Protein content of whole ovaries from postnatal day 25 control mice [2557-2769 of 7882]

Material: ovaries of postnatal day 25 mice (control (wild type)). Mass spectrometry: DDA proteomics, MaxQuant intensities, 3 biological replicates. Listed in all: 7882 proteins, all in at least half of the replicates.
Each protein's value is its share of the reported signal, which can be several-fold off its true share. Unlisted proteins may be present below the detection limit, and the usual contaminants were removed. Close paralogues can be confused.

Gene	Protein	Amount (ppm)
Septin6	Septin-6	65
Ppp1r14b	Protein phosphatase 1 regulatory subunit 14B	65
Traf2	TNF receptor-associated factor 2	65
Ash2l	Set1/Ash2 histone methyltransferase complex subunit ASH2	65
Cul1	Cullin-1	65
Kif2a	Kinesin-like protein KIF2A	65
Ythdf3	YTH domain-containing family protein 3	65
Polr2k	DNA-directed RNA polymerases I, II, and III subunit RPABC4	65
Nfyb	Nuclear transcription factor Y subunit beta	65
Srp54	Signal recognition particle subunit SRP54	64
Slc35b2	Adenosine 3'-phospho 5'-phosphosulfate transporter 1	64
Kpna2	Importin subunit alpha-1	64
Rad50	DNA repair protein RAD50	64
Rhog	Rho-related GTP-binding protein RhoG	64
Dtd1	D-aminoacyl-tRNA deacylase 1	64
Mphosph6	M-phase phosphoprotein 6	64
Arl2	ADP-ribosylation factor-like protein 2	64
Bccip	BRCA2 and CDKN1A-interacting protein	64
Sel1l	Protein sel-1 homolog 1	64
Selenoo	Protein adenylyltransferase SelO, mitochondrial	64
Emc3	ER membrane protein complex subunit 3	64
Palm	Paralemmin-1	64
Fahd1	Oxaloacetate tautomerase FAHD1, mitochondrial	64
Arid4b	AT-rich interactive domain-containing protein 4B	64
Nubpl	Iron-sulfur cluster transfer protein NUBPL	64
Pml	Protein PML	64
Babam1	BRISC and BRCA1-A complex member 1	64
Ndufaf3	NADH dehydrogenase [ubiquinone] 1 alpha subcomplex assembly factor 3	63
Gnl1	Guanine nucleotide-binding protein-like 1	63
Triobp	TRIO and F-actin-binding protein	63
Romo1	Reactive oxygen species modulator 1	63
Cnot2	CCR4-NOT transcription complex subunit 2	63
Galc	Galactocerebrosidase	63
Cdc73	Parafibromin	63
Nvl	Nuclear valosin-containing protein-like	63
Nherf1	Na(+)/H(+) exchange regulatory cofactor NHE-RF1	63
Cars1	Cysteine--tRNA ligase, cytoplasmic	63
Tmem35a	Novel acetylcholine receptor chaperone	63
Cwf19l1	CWF19-like protein 1	63
Nceh1	Neutral cholesterol ester hydrolase 1	63
Prxl2a	Peroxiredoxin-like 2A	63
Actbl2	Beta-actin-like protein 2	63
Plgrkt	Plasminogen receptor (KT)	63
Lyrm4	LYR motif-containing protein 4	63
Lactb2	Endoribonuclease LACTB2	63
Opa1	Dynamin-like GTPase OPA1, mitochondrial	63
Apoo	MICOS complex subunit Mic26	63
Acot9	Acyl-coenzyme A thioesterase 9, mitochondrial	63
Timm10	Mitochondrial import inner membrane translocase subunit Tim10	63
Mrpl23	Large ribosomal subunit protein uL23m	63
Vps26b	Vacuolar protein sorting-associated protein 26B	63
Niban1	Protein Niban 1	63
Rmdn2	Regulator of microtubule dynamics protein 2	63
Fads1	Acyl-CoA (8-3)-desaturase	62
Polr2g	DNA-directed RNA polymerase II subunit RPB7	62
Macf1	Microtubule-actin cross-linking factor 1, isoforms 1/2/3/4	62
Spart	Spartin	62
Agpat3	1-acyl-sn-glycerol-3-phosphate acyltransferase gamma	62
Bmpr2	Bone morphogenetic protein receptor type-2	62
Mtpap	Poly(A) RNA polymerase, mitochondrial	62
Fbxw8	F-box/WD repeat-containing protein 8	62
Gsdmd	Gasdermin-D	62
Usp10	Ubiquitin carboxyl-terminal hydrolase 10	62
Appl2	DCC-interacting protein 13-beta	62
Efl1	Elongation factor-like GTPase 1	62
Kif1a	Kinesin-like protein KIF1A	62
Fkbp8	Peptidyl-prolyl cis-trans isomerase FKBP8	62
Nup62	Nuclear pore glycoprotein p62	62
Tpmt	Thiopurine S-methyltransferase	62
Phax	Phosphorylated adapter RNA export protein	62
Bud31	Protein BUD31 homolog	62
Uba5	Ubiquitin-like modifier-activating enzyme 5	62
Ssr2	Translocon-associated protein subunit beta	62
Copg2	Coatomer subunit gamma-2	62
Ptgfrn	Prostaglandin F2 receptor negative regulator	61
Brk1	Protein BRICK1	61
Mrpl46	Large ribosomal subunit protein mL46	61
Abcf2	ATP-binding cassette sub-family F member 2	61
Rprd1a	Regulation of nuclear pre-mRNA domain-containing protein 1A	61
Fto	Alpha-ketoglutarate-dependent dioxygenase FTO	61
Tia1	Cytotoxic granule associated RNA binding protein TIA1	61
Guk1	Guanylate kinase	61
Ring1	E3 ubiquitin-protein ligase RING1	61
Mfap4	Microfibril-associated glycoprotein 4	61
Sdc1	Syndecan-1	61
Lancl2	LanC-like protein 2	61
Entpd1	Ectonucleoside triphosphate diphosphohydrolase 1	61
Clca3a1	Calcium-activated chloride channel regulator 3A-1	61
Steap3	Metalloreductase STEAP3	61
Tns3	Tensin-3	61
Hmbs	Porphobilinogen deaminase	61
Mrps7	Small ribosomal subunit protein uS7m	61
Pdk3	[Pyruvate dehydrogenase (acetyl-transferring)] kinase isozyme 3, mitochondrial	61
Cyfip1	Cytoplasmic FMR1-interacting protein 1	61
Zc3h13	Zinc finger CCCH domain-containing protein 13	61
Pigs	GPI-anchor transamidase component PIGS	61
Nudt2	Bis(5'-nucleosyl)-tetraphosphatase [asymmetrical]	61
Mark1	Serine/threonine-protein kinase MARK1	61
Bak1	Bcl-2 homologous antagonist/killer	61
Oxsm	3-oxoacyl-[acyl-carrier-protein] synthase, mitochondrial	61
Prkrip1	PRKR-interacting protein 1	61
Psmb8	Proteasome subunit beta type-8	61
Pea15	Astrocytic phosphoprotein PEA-15	60
Rnf181	E3 ubiquitin-protein ligase RNF181	60
Git2	ARF GTPase-activating protein GIT2	60
Dpm3	Dolichol-phosphate mannosyltransferase subunit 3	60
Ppm1b	Protein phosphatase 1B	60
Dpf2	Zinc finger protein ubi-d4	60
Arglu1	Arginine and glutamate-rich protein 1	60
Galm	Galactose mutarotase	60
Slc25a1	Tricarboxylate transport protein, mitochondrial	60
Inpp5b	Type II inositol 1,4,5-trisphosphate 5-phosphatase	60
Fra10ac1	Protein FRA10AC1 homolog	60
Rap2b	Ras-related protein Rap-2b	60
Mrps34	Small ribosomal subunit protein mS34	60
Hpf1	Histone PARylation factor 1	60
Gfpt1	Glutamine--fructose-6-phosphate aminotransferase [isomerizing] 1	60
Mettl26	Methyltransferase-like 26	60
Rai14	Ankycorbin	60
Map7d1	MAP7 domain-containing protein 1	60
Tnks1bp1	182 kDa tankyrase-1-binding protein	60
Znf428	Zinc finger protein 428	60
Mrfap1	MORF4 family-associated protein 1	60
Stx7	Syntaxin-7	60
Gstt2	Glutathione S-transferase theta-2	60
Asrgl1	Isoaspartyl peptidase/L-asparaginase	60
Sdf2	Stromal cell-derived factor 2	60
Wdr11	WD repeat-containing protein 11	60
Seh1l	Nucleoporin SEH1	60
Agfg1	Arf-GAP domain and FG repeat-containing protein 1	60
Alg2	Alpha-1,3/1,6-mannosyltransferase ALG2	60
Mtr	Methionine synthase	60
Ammecr1	Nuclear protein AMMECR1	60
Pttg1ip	Pituitary tumor-transforming gene 1 protein-interacting protein	60
Neo1	Neogenin	59
Npl	N-acetylneuraminate lyase	59
Ugt1a7	UDP-glucuronosyltransferase 1A7	59
Eef1a2	Elongation factor 1-alpha 2	59
Ptgr1	Prostaglandin reductase 1	59
Mrc2	C-type mannose receptor 2	59
Ppp1r14a	Protein phosphatase 1 regulatory subunit 14A	59
Eri3	ERI1 exoribonuclease 3	59
Usp4	Ubiquitin carboxyl-terminal hydrolase 4	59
Aldh1a2	Retinal dehydrogenase 2	59
Smyd5	Protein-lysine N-trimethyltransferase SMYD5	59
Stat5a	Signal transducer and activator of transcription 5A	59
Znf148	Zinc finger protein 148	59
Clec3b	Tetranectin	59
Cnrip1	CB1 cannabinoid receptor-interacting protein 1	59
Dguok	Deoxyguanosine kinase, mitochondrial	59
Mrps5	Small ribosomal subunit protein uS5m	59
Pbx1	Pre-B-cell leukemia transcription factor 1	59
Ampd2	AMP deaminase 2	59
Map3k3	Mitogen-activated protein kinase kinase kinase 3	59
Ube2c	Ubiquitin-conjugating enzyme E2 C	59
Sord	Sorbitol dehydrogenase	59
Smarca5	SWI/SNF-related matrix-associated actin-dependent regulator of chromatin subfamily A member 5	59
Rabggtb	Geranylgeranyl transferase type-2 subunit beta	59
Gfm1	Elongation factor G, mitochondrial	59
Drg1	Developmentally-regulated GTP-binding protein 1	59
Ramac	RNA guanine-N7 methyltransferase activating subunit	59
Hmox2	Heme oxygenase 2	59
Pin4	Peptidyl-prolyl cis-trans isomerase NIMA-interacting 4	59
Tom1l2	TOM1-like protein 2	59
Rufy1	RUN and FYVE domain-containing protein 1	59
Hat1	Histone acetyltransferase type B catalytic subunit	59
Ube2v1	Ubiquitin-conjugating enzyme E2 variant 1	59
Slc29a1	Equilibrative nucleoside transporter 1	59
Cpox	Oxygen-dependent coproporphyrinogen-III oxidase, mitochondrial	59
Gtf2e1	General transcription factor IIE subunit 1	59
Mrpl11	Large ribosomal subunit protein uL11m	59
Rassf2	Ras association domain-containing protein 2	59
Agt	Angiotensinogen	59
Bcam	Basal cell adhesion molecule	59
Eps15	Epidermal growth factor receptor substrate 15	59
Man1a2	Mannosyl-oligosaccharide 1,2-alpha-mannosidase IB	59
Carnmt1	Carnosine N-methyltransferase	58
Cers2	Ceramide synthase 2	58
Herc4	Probable E3 ubiquitin-protein ligase HERC4	58
Itpr1	Inositol 1,4,5-trisphosphate-gated calcium channel ITPR1	58
Gsta2	Glutathione S-transferase A2	58
Fut11	GDP-fucose protein O-fucosyltransferase 4	58
Gimap4	GTPase IMAP family member 4	58
Cfi	Complement factor I	58
Acsl1	Long-chain-fatty-acid--CoA ligase 1	58
Akap1	A-kinase anchor protein 1, mitochondrial	58
Map3k20	Mitogen-activated protein kinase kinase kinase 20	58
Anapc1	Anaphase-promoting complex subunit 1	58
Thoc2	THO complex subunit 2	58
Hmgcs1	Hydroxymethylglutaryl-CoA synthase, cytoplasmic	58
Myo18a	Unconventional myosin-XVIIIa	58
Paf1	RNA polymerase II-associated factor 1 homolog	58
Sumf2	Inactive C-alpha-formylglycine-generating enzyme 2	58
Camkk2	Calcium/calmodulin-dependent protein kinase kinase 2	58
Nexn	Nexilin	58
Kyat3	Kynurenine--oxoglutarate transaminase 3	58
Chlsn	Cholesin	58
Dynlt1	Dynein light chain Tctex-type 1	58
Wdr48	WD repeat-containing protein 48	58
Cspg4	Chondroitin sulfate proteoglycan 4	58
Zc3h18	Zinc finger CCCH domain-containing protein 18	58
Nifk	MKI67 FHA domain-interacting nucleolar phosphoprotein	58
Exosc9	Exosome complex component RRP45	58
Zc3h4	Zinc finger CCCH domain-containing protein 4	58
Dennd4c	DENN domain-containing protein 4C	58
Sra1	Steroid receptor RNA activator 1	58
Mrpl10	Large ribosomal subunit protein uL10m	58
Ephb2	Ephrin type-B receptor 2	58
Oplah	5-oxoprolinase	58
Ptcd3	Small ribosomal subunit protein mS39	58
Ecm1	Extracellular matrix protein 1	58
Cul3	Cullin-3	57
Dctn6	Dynactin subunit 6	57